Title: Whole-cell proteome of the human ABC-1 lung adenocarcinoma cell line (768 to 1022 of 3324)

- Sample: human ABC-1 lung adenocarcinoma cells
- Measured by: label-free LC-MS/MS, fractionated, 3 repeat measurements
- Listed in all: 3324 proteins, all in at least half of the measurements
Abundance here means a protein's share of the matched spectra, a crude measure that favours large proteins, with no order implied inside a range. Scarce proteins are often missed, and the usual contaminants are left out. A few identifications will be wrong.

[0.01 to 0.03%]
- ABCE1
- ACAT1
- ACBD3
- ACSS2
- ADAR
- ADK
- AHSA1
- AK1
- AK3
- AKR7A2
- ALDOC
- ANP32B
- APEH
- APEX1
- APLP2
- ARFGAP2
- ARL1
- ARPC1B
- ASAH1
- ASL
- ATP1B1
- ATP5PB
- ATP5PO
- ATP6V1E1
- ATXN2L
- BAX
- BCAM
- BCL9L
- BUB3
- BZW1
- BZW2
- CAB39
- CALM1
- CAPZA2
- CARHSP1
- CD9
- CDC37
- CDC42
- CDC5L
- CGN
- CHLSN
- CIRBP
- CLPP
- CNDP2
- COASY
- COG5
- COPS5
- CORO1A
- CORO1C
- CPD
- CPNE1
- CRIP2
- CS
- CSNK1A1
- CSNK2A1
- CSTF2
- CUL3
- CUL5
- CUX1
- CYB5B
- CYB5R1
- CYCS
- CYP2S1
- DCPS
- DDB1
- DDOST
- DECR1
- DIABLO
- DNAJC3
- DOCK9
- DPYSL2
- DTYMK
- DUSP3
- DYNC1I2
- ECHDC1
- ECPAS
- EFHD2
- EFTUD2
- EGFR
- EIF3C
- EIF3I
- EIF3L
- EIF4A3
- EIF4H
- EIF5
- EIF5B
- EML4
- EPB41L2
- ERGIC1
- ETF1
- EWSR1
- EXOC4
- EXOC6B
- EXOC7
- EXOC8
- FKBP10
- FUT8
- GATD3
- GBF1
- GCLC
- GFM1
- GIPC1
- GOLGA5
- GOLPH3
- GORASP2
- GOT1
- GPRC5A
- GSS
- H1-2
- HAGH
- HARS1
- HEXB
- HGS
- HK1
- HMGB2
- HMGN1
- HNRNPA0
- HTATSF1
- IDH2
- IFI16
- IRF2BP2
- IRGQ
- ITPR3
- JPT1
- LACTB2
- LAD1
- LMAN1
- LPCAT1
- MAOA
- MIF
- MPRIP
- MRPL11
- MRPS23
- MRRF
- MSH6
- MTA2
- MYO5C
- NAPG
- NDUFA9
- NDUFS3
- NDUFV2
- NHERF2
- NMT1
- NOP56
- NUP205
- PACSIN2
- PAICS
- PCBP2
- PDCD6
- PFKFB2
- PFKL
- PGM2L1
- PITPNB
- PLPBP
- PNPT1
- PPFIA1
- PPM1A
- PPP1R9A
- PPP2CA
- PPP3CA
- PRDX5
- PRPF8
- PSMB8
- PSMD10
- PSMD13
- PSMD7
- PSMD8
- PSME3
- PTGES
- PUF60
- PXN
- PYCR2
- RAB1B
- RAB25
- RAB27A
- RAB5A
- RAD23B
- RALB
- RANBP1
- RAVER1
- RBM8A
- RCC1
- RDH11
- RER1
- RNF213
- RNF214
- RPA1
- RPL11
- RPL13
- RPL14
- RPL28
- RPL6
- RPL7
- RPL8
- RPRD1B
- RPS12
- RPS8
- RTN3
- SCAMP2
- SDHA
- SEC11A
- SEC31A
- SF1
- SFXN1
- SGTA
- SLC1A5
- SLC25A1
- SLC7A5
- SMAP
- SMARCA5
- SNRPA1
- SNRPB
- SNX2
- SNX8
- SPCS2
- SPR
- SRM
- SSH3
- SSR1
- SSR4
- STAT3
- STOML2
- SUB1
- SWAP70
- SYAP1
- TBCB
- THBS1
- THOP1
- THUMPD1
- TKFC
- TMED9
- TMEM205
- TNS3
- TOMM70
- TPT1
- TRIM25
- TRIP10
- TSN
- TXLNA
- UBA2
- UBAP2L
- UBE2K
- UBE2M
- UQCRFS1
- VIM
- WASHC2A
- WNK1
- XPNPEP1
- XRN2
- YAP1
- YKT6
- YTHDF3
- ZC3H14
- ZNF638
- ZYX